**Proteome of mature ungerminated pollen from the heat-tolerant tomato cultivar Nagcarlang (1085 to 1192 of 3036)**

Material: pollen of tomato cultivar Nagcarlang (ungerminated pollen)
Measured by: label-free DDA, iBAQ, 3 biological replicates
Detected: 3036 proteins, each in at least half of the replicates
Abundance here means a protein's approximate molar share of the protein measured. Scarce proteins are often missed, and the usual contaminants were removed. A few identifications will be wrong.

Solyc03g121590.3.1 Protein ROOT HAIR DEFECTIVE 3 homolog (AHRD V3.3 *** A0A2G2XXF0_CAPAN) (T459_33986) from Capsicum annuum: 73 ppm; Solyc10g005890.3.1 DNA damage-inducible protein.1 (Solyc10g005890.3.1DNAdamage-induciblepro): 73 ppm; Solyc01g090190.3.1 Nuclear RNA binding protein (AHRD V3.3 *** C7TPG6_SOLTU) (rgga) from Solanum lycopersicum: 72 ppm; Solyc02g067030.5.1 Non-specific serine/threonine protein kinase (AHRD V3.11 *** tr (SNF1) from Solanum lycopersicum: 72 ppm; Solyc01g066690.3.1 Eukaryotic translation initiation factor 2 subunit 3 (AHRD V3.3 *** A0A1U8HGG1_CAPAN) (T459_02356) from Capsicum annuum: 72 ppm; Solyc04g009310.5.1 ATP-dependent Clp protease proteolytic subunit (AHRD V3.11 *** tr (CQW23_08633) from Capsicum baccatum: 72 ppm; Solyc07g056050.1.1 Transmembrane 9 superfamily member (AHRD V3.3 *** A0A2G2Z4P1_CAPAN) (T459_20446) from Capsicum annuum: 72 ppm; Solyc07g006070.1.1 GDP-L-fucose synthase (AHRD V3.3 *** A0A1Y1HPT7_KLENI) (KFL_000220220) from Klebsormidium nitens: 72 ppm; Solyc06g005940.3.1 Protein disulfide-isomerase (AHRD V3.3 *** A0A1U8GX36_CAPAN) (T459_16228) from Capsicum annuum: 72 ppm; Solyc10g084800.2.1 Oxysterol-binding protein (AHRD V3.3 *** Q6ST25_SOLTU) (Q6ST25) from Solanum lycopersicum: 72 ppm.
Solyc01g110450.3.1 NAD(P)-linked oxidoreductase superfamily protein (AHRD V3.3 *** A0A2U1PJ17_ARTAN) (CTI12_AA145540) from Artemisia annua: 71 ppm; Solyc06g072280.3.1 Small nuclear ribonucleoprotein E (AHRD V3.3 *** S8CHW8_9LAMI) (S8CHW8) from Genlisea aurea: 71 ppm; Solyc01g103750.5.1 ATP phosphoribosyltransferase (AHRD V3.11 *** tr (L195_g014359) from Trifolium pratense: 71 ppm; Solyc07g064250.3.1 Protein disulfide-isomerase 5-4 (AHRD V3.3 *** A0A2G2WFB2_CAPBA) (CQW23_17960) from Capsicum baccatum: 71 ppm; Solyc03g096730.3.1 pollen-specific kinase partner protein (Solyc03g096730.3.1pollen-specifickinasep): 71 ppm; Solyc05g052070.3.1 small GTP-binding protein C (Solyc05g052070.3.1smallGTP-bindingprotei): 71 ppm; Solyc06g007497.1.1 Ubiquitin-conjugating enzyme (AHRD V3.3 *** A0A200R7K5_9MAGN) (BVC80_1831g210) from Macleaya cordata: 71 ppm; Solyc01g079610.3.1 DnaJ protein ERDJ3B (AHRD V3.3 *** A0A2G2Z6I0_CAPAN) (T459_15658) from Capsicum annuum: 71 ppm; Solyc04g015110.3.1 WEAK CHLOROPLAST MOVEMENT UNDER BLUE LIGHT-like protein (DUF827) (AHRD V3.3 *-* A0A1P8AUD2_ARATH) (At1g45545) from Arabidopsis thaliana: 70 ppm; Solyc04g076230.3.1 AP-4 complex subunit mu (AHRD V3.3 *** A0A1U8GCJ3_CAPAN) (T459_12792) from Capsicum annuum: 70 ppm.
Solyc09g018450.3.1 Ubiquitin activating enzyme .1 (Solyc09g018450.3.1Ubiquitinactivatingenz): 70 ppm; Solyc11g007120.2.1 NifU-like protein (AHRD V3.3 *** A0A2K3MYY9_TRIPR) (L195_g019192) from Trifolium pratense: 70 ppm; Solyc04g080440.4.1 Maf-like protein (AHRD V3.3 *** A0A1P8BCG1_ARATH) (MJB21.15) from Arabidopsis thaliana: 70 ppm; Solyc04g054310.3.1 Alanine-glyoxylate aminotransferase 2 (AHRD V3.3 *** A0A2U1PRH4_ARTAN) (CTI12_AA121230) from Artemisia annua: 70 ppm; Solyc01g094200.4.1 Malic enzyme (AHRD V3.3 *** A0A2G3BT53_CAPCH) (A0A2G3BT53): 70 ppm; Solyc06g007880.1.1 RING/U-box superfamily protein (AHRD V3.3 *-* A0A1I9LSG2_ARATH) (At3g25030) from Arabidopsis thaliana: 70 ppm; Solyc11g012140.2.1 Isoleucine--tRNA ligase, cytoplasmic (AHRD V3.3 *** A0A2G2VDD1_CAPBA) (A0A2G2VDD1) from Capsicum baccatum: 70 ppm; Solyc12g014110.2.1 Sodium/calcium exchanger family protein / calcium-binding EF hand family protein (AHRD V3.3 *** A0A2U1MZE4_ARTAN) (CTI12_AA324550) from Artemisia annua: 70 ppm; Solyc08g081430.3.1 Mitochondrial import inner membrane translocase subunit Tim.1 (Solyc08g081430.3.1Mitochondrialimportinn): 70 ppm; Solyc02g091970.4.1 SlBCAT3 (Solyc02g091970.4.1SlBCAT3): 69 ppm.
Solyc04g081410.3.1 AP complex subunit sigma (AHRD V3.3 *** A0A2G2ZSI5_CAPAN) (T459_13391) from Capsicum annuum: 69 ppm; Solyc00g500063.1.1 Ribulose bisphosphate carboxylase large chain (AHRD V3.3 *** A0A2G2Z7Q2_CAPAN) (T459_16082) from Capsicum annuum: 69 ppm; Solyc01g008820.3.1 signal peptide peptidase-like (AHRD V3.3 *** A0A2I4FPX2_9ROSI) (LOC109001020) from Juglans regia: 69 ppm; Solyc11g065270.2.1 copper ion binding protein (AHRD V3.3 *** AT4G12340.1) (Solyc11g065270.2.1copperionbindingprotei): 69 ppm; Solyc08g065640.3.1 PITH domain-containing protein (AHRD V3.3 *** A0A1Q3BPB8_CEPFO) (CFOL_v3_13397) from Cephalotus follicularis: 69 ppm; Solyc07g047790.3.1 Heat shock protein (AHRD V3.3 *** O23638_ARATH) (hsp88.1) from Arabidopsis thaliana: 69 ppm; Solyc06g007360.3.1 40S ribosomal protein S4 (AHRD V3.3 *** A0A2G2Z7Q0_CAPAN) (T459_15937) from Capsicum annuum: 69 ppm; Solyc06g007710.5.1 Mitochondrial import receptor subunit TOM40-1 (AHRD V3.11 *** tr (A0A2G3C4I2): 69 ppm; Solyc01g112150.3.1 SE.1 (Solyc01g112150.3.1SE.1): 69 ppm; Solyc01g109130.3.1 Proteasome assembly chaperone 2 (AHRD V3.3 *** A0A1U8E8Q2_CAPAN) (T459_31776) from Capsicum annuum: 69 ppm.
Solyc09g015420.3.1 hypothetical protein (Protein of unknown function%2C DUF538) (AHRD V3.3 *** AT3G08890.2) (Solyc09g015420.3.1hypotheticalprotein(Pr): 69 ppm; Solyc02g093000.3.1 phosphatidylinositol 3,4,5-trisphosphate 3-phosphatase and protein-tyrosine-phosphatase PTEN2A-like (AHRD V3.3 *** A0A2I4GM96_9ROSI) (A0A2I4GM96) from Juglans regia: 69 ppm; Solyc06g076220.3.1 expansin18 (Solyc06g076220.3.1expansin18): 68 ppm; Solyc04g051830.5.1 Developmentally-regulated GTP-binding protein 1 (AHRD V3.11 *** tr (LOC100283400) from Zea mays: 68 ppm; Solyc01g081470.5.1 2-methoxy-6-polyprenyl-1,4-benzoquinol methylase, mitochondrial (AHRD V3.11 *** tr (A0A2G2XRB6) from Capsicum baccatum: 68 ppm; Solyc09g010950.3.1 ATP-dependent zinc metalloprotease FTSH 3, mitochondrial (AHRD V3.3 *** A0A2G2VYB5_CAPBA) (A0A2G2VYB5) from Capsicum baccatum: 68 ppm; Solyc03g115630.3.1 Carbamoyl-phosphate synthase small chain (AHRD V3.3 *** A0A1U8FVX2_CAPAN) (T459_10397) from Capsicum annuum: 68 ppm; Solyc12g009960.2.1 Eukaryotic translation initiation factor isoform 4G.1 (Solyc12g009960.2.1Eukaryotictranslationi): 68 ppm; Solyc05g013700.4.1 Plant specific eukaryotic initiation factor 4B (AHRD V3.3 *** A0A1R3GQ54_COCAP) (CCACVL1_24287) from Corchorus capsularis: 68 ppm; Solyc05g013720.3.1 Alpha-galactosidase (AHRD V3.3 *** A0A2G3B902_CAPCH) (A0A2G3B902): 68 ppm.
Solyc06g072380.3.1 3,4-dihydroxy-2-butanone kinase (Solyc06g072380.3.13): 68 ppm; Solyc03g007810.3.1 Pyruvate kinase (AHRD V3.3 *** A0A2G3CWU0_CAPCH) (A0A2G3CWU0): 67 ppm; Solyc06g054250.4.1 5-nucleotidase surE-like protein (AHRD V3.3 *** A0A2K3MS27_TRIPR) (L195_g016793) from Trifolium pratense: 67 ppm; Solyc01g102410.3.1 Glutamine--tRNA ligase (AHRD V3.3 *** A0A2I0WQV3_9ASPA) (MA16_Dca018541) from Dendrobium catenatum: 67 ppm; Solyc07g006640.3.1 ADP-ribosylation factor (AHRD V3.3 *** A0A1Y1HIH3_KLENI) (KFL_000100490) from Klebsormidium nitens: 67 ppm; Solyc06g031690.4.1 Ankyrin repeat family protein (AHRD V3.3 *** A8MR72_ARATH),Pfam:PF13857 (A8MR72) from Arabidopsis thaliana: 67 ppm; Solyc01g008290.3.1 Dihydroorotate dehydrogenase (quinone), mitochondrial (AHRD V3.3 *** A0A1U8E220_CAPAN) (A0A1U8E220) from Capsicum annuum: 67 ppm; Solyc04g079270.4.1 Sorting and assembly machinery component 50-like protein (AHRD V3.3 *** A0A1J3DIC1_NOCCA) (GA_TR20168_c0_g1_i1_g.67380) from Noccaea caerulescens: 67 ppm; Solyc08g006030.4.1 Myosin heavy chain-related protein (AHRD V3.3 *** A0A2U1NGZ8_ARTAN) (CTI12_AA267170) from Artemisia annua: 67 ppm; Solyc11g040130.2.1 SNARE associated Golgi protein (AHRD V3.3 *** A0A200QH54_9MAGN) (BVC80_9101g276) from Macleaya cordata: 66 ppm.
Solyc02g032940.5.1 Aspartic proteinase (AHRD V3.11 *** tr (T459_04247) from Capsicum annuum: 66 ppm; Solyc06g054510.5.1 Acyl carrier protein (AHRD V3.11 *** tr (T459_16791) from Capsicum annuum: 66 ppm, seen in 2 of 3; Solyc01g110060.3.1 Purple acid phosphatase (AHRD V3.3 *** A0A0C5AJS1_SOLLC) (PAP1) from Solanum lycopersicum: 66 ppm; Solyc04g071180.3.1 COMPLEX.1 (Solyc04g071180.3.1COMPLEX.1): 66 ppm; Solyc02g024050.3.1 Ferredoxin--NADP reductase, chloroplastic (AHRD V3.3 *** K4B553_SOLLC) (Solyc02g024050.3.1Ferredoxin--NADPreduct): 66 ppm; Solyc02g083860.3.1 2-oxoglutarate (2OG) and Fe(II)-dependent oxygenase superfamily protein (AHRD V3.3 *** A0A2U1QGX7_ARTAN) (CTI12_AA031290) from Artemisia annua: 66 ppm; Solyc04g074550.4.1 Cytochrome c oxidase subunit (AHRD V3.3 *-* B6UF31_MAIZE) (B6UF31) from Zea mays: 66 ppm; Solyc10g083110.3.1 4-hydroxy-tetrahydrodipicolinate synthase (AHRD V3.3 *** Q1PDD5_9ORYZ) (DHDPS) from Zizania latifolia: 66 ppm; Solyc10g150146.1.1 40S ribosomal protein S17 (AHRD V3.3 *** Q6RJY3_CAPAN) (T459_29798) from Capsicum annuum: 66 ppm; Solyc08g075090.4.1 bHLH transcription factor144 (Solyc08g075090.4.1bHLHtranscriptionfacto): 66 ppm.
Solyc11g040390.2.1 Aspartokinase-homoserine dehydrogenase (AHRD V3.3 *** O65027_SOYBN) (AK-HSDH) from Glycine max: 66 ppm; Solyc01g066840.3.1 40S ribosomal protein S.1 (Solyc01g066840.3.140SribosomalproteinS.1): 65 ppm; Solyc06g060790.1.1 3-isopropylmalate dehydratase small subunit 3 (AHRD V3.3 *** A0A2G3AY61_CAPCH) (A0A2G3AY61): 65 ppm; Solyc01g049680.3.1 Transcription factor Pur-alpha.1 (Solyc01g049680.3.1TranscriptionfactorPur): 65 ppm; Solyc10g007760.5.1 Ribose-phosphate pyrophosphokinase (AHRD V3.11 *** tr (CTI12_AA216910) from Artemisia annua: 65 ppm; Solyc12g017830.3.1 Brefeldin A-inhibited guanine nucleotide-exchange protein 5 (AHRD V3.3 *** A0A2G2ZX29_CAPAN) (T459_08617) from Capsicum annuum: 65 ppm; Solyc11g010200.3.1 14-3-3 family protein AF079104 (Solyc11g010200.3.114-3-3familyproteinAF0): 64 ppm; Solyc06g008330.2.1 Serine/threonine-protein kinase (AHRD V3.3 *** A0A2I0WHR6_9ASPA) (ATPK1) from Dendrobium catenatum: 64 ppm; Solyc03g007270.3.1 Protein phosphatase 2C family protein (AHRD V3.3 *** A0A2U1NPK1_ARTAN) (CTI12_AA242840) from Artemisia annua: 64 ppm; Solyc05g054110.3.1 Rho GDP-dissociation inhibitor.1 (Solyc05g054110.3.1RhoGDP-dissociationinh): 64 ppm.
Solyc02g083800.4.1 Cold-shock protein (AHRD V3.3 *-* A0A200RAC1_9MAGN) (BVC80_9053g63) from Macleaya cordata: 64 ppm; Solyc01g103120.3.1 Dynamin-2B (AHRD V3.3 *** A0A2G2W8L1_CAPBA) (CQW23_20383) from Capsicum baccatum: 64 ppm; Solyc01g009990.3.1 Peptidyl-prolyl cis-trans isomerase (AHRD V3.3 *** A0A2G3DGA1_CAPCH) (A0A2G3DGA1): 64 ppm; Solyc11g040380.2.1 Homoserine dehydrogenase (AHRD V3.3 *-* S8BUI7_9LAMI) (M569_16554) from Genlisea aurea: 64 ppm; Solyc09g057660.3.1 Peptidylprolyl isomerase (AHRD V3.3 *** A0A2G2WN61_CAPBA) (CQW23_15777) from Capsicum baccatum: 64 ppm; Solyc10g080320.3.1 Adenylosuccinate synthetase (AHRD V3.3 *** S8CIB7_9LAMI) (M569_08319) from Genlisea aurea: 64 ppm; Solyc02g086820.3.1 chloroplast carbonic anhydrase (Solyc02g086820.3.1chloroplastcarbonicanh): 64 ppm; Solyc05g008010.3.1 60S ribosomal protein L.1 (Solyc05g008010.3.160SribosomalproteinL.1): 64 ppm; Solyc07g015920.3.1 Glucuronoxylan 4-O-methyltransferase.1 (Solyc07g015920.3.1Glucuronoxylan4-O-meth): 63 ppm; Solyc01g098910.3.1 Peroxisomal adenine nucleotide carrier.1 (Solyc01g098910.3.1Peroxisomaladeninenucl): 63 ppm.
Solyc09g074970.3.1 Thiamine pyrophosphokinase (AHRD V3.3 *** A0A2G2W0D5_CAPBA) (CQW23_22236) from Capsicum baccatum: 63 ppm; Solyc03g116810.4.1 Signal recognition particle 54 kDa protein (AHRD V3.3 *** A0A2G3A2L7_CAPAN) (T459_10537) from Capsicum annuum: 63 ppm; Solyc02g093920.3.1 COP9 signalosome complex subunit 3 (AHRD V3.11 *** tr (T459_07136) from Capsicum annuum: 63 ppm; Solyc12g096060.2.1 MOB kinase activator family (AHRD V3.3 *** A0A2U1N847_ARTAN) (A0A2U1N847) from Artemisia annua: 63 ppm; Solyc03g118270.1.1 GDP-mannose 4,6-dehydratase (AHRD V3.3 *** A0A2G3CZP5_CAPCH) (Solyc03g118270.1.1GDP-mannose4): 63 ppm; Solyc06g036520.1.1 transmembrane protein (AHRD V3.3 *-* AT1G80200.1) (Solyc06g036520.1.1transmembraneprotein(A): 63 ppm; Solyc11g019950.2.1 Long chain base biosynthesis protein.1 (Solyc11g019950.2.1Longchainbasebiosynthe): 62 ppm; Solyc03g115840.4.1 DNAJ heat shock N-terminal domain-containing protein (AHRD V3.11 *** tr (CTI12_AA481700) from Artemisia annua: 62 ppm; Solyc06g007570.3.1 40S ribosomal protein S8 (AHRD V3.3 *** Q0JDZ7_ORYSJ) (Os04g0349500) from Oryza sativa: 62 ppm; Solyc08g044410.1.1 sacI homology domain-containing protein / WW domain-containing protein (AHRD V3.3 *-* AT3G59770.3) (Solyc08g044410.1.1sacIhomologydomain-con): 62 ppm.
Solyc07g021020.4.1 Glyoxal oxidase-like (AHRD V3.3 *** Q8S198_ORYSJ) (Os01g0677000) from Oryza sativa: 62 ppm; Solyc01g103010.4.1 Cullin-associated NEDD8-dissociated protein.1 (Solyc01g103010.4.1Cullin-associatedNEDD8): 62 ppm; Solyc12g043020.2.1 Dihydroxy-acid dehydratase (AHRD V3.3 *** A0A2G3CHU1_CAPCH) (A0A2G3CHU1): 62 ppm; Solyc03g120270.4.1 Coatomer subunit beta (AHRD V3.3 *** A0A200PNW4_9MAGN) (BVC80_9069g3) from Macleaya cordata: 61 ppm; Solyc11g072430.3.1 RNAligase (AHRD V3.3 *** AT1G07910.2) (Solyc11g072430.3.1RNAligase(AHRDV3.3***A): 61 ppm; Solyc02g038803.2.1 Eukaryotic translation initiation factor 6 (AHRD V3.11 *** tr (EIF6) from Capsicum annuum: 61 ppm; Solyc12g044800.3.1 Serine/threonine-protein phosphatase 2A 55 kDa regulatory subunit B (AHRD V3.3 *** A0A2G3B367_CAPCH) (A0A2G3B367): 61 ppm; Solyc07g051850.3.1 aspartic proteinase-like (AHRD V3.3 *** A0A2I4H0Z7_9ROSI) (LOC109012563) from Juglans regia: 61 ppm.